== eif5 (Eukaryotic translation initiation factor 5) in Xenopus tropicalis ==

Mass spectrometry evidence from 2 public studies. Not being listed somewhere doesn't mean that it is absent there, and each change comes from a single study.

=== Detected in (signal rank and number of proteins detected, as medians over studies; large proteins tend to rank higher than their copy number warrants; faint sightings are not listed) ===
* toe tip	no. 900 of 2300 (1 study)
* embryo	no. 900 of 1900 (1 study)
* back skin	no. 1200 of 2100 (1 study)